**CFM3B (CRM-domain containing factor CFM3B, chloroplastic), Arabidopsis thaliana [F4JVH1]**

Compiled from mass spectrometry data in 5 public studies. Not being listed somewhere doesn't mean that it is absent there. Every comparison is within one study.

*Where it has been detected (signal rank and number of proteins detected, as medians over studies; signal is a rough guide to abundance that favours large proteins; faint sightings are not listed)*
root [no. 2400 of 4800 (1 study)]
seedling [no. 4100 of 6100 (1 study)]
whole plant [no. 5000 of 7600 (2 studies, 2700 to 7300)]

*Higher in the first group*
Arabidopsis thaliana plants | carbon starvation vs control with carbon, in atg8 nine-gene mutant | 2.2× (n=4)

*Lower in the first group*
Arabidopsis thaliana plants | nitrogen starvation vs control with nitrogen, in atg5 knockout | 3.8× (n=4)
Arabidopsis thaliana plants | carbon starvation vs control with carbon, in atg7 knockout | 2.8× (n=4)
Arabidopsis thaliana plants | nitrogen starvation vs control with nitrogen, in atg7 knockout | 3.7× (n=4)

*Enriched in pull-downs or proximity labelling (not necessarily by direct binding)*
oligo(dT) RNA interactome capture pull-downs from leaves of mature Arabidopsis thaliana Col-0 plants | UV crosslinked vs non-crosslinked oligo(dT) capture | 2.3× (n=4)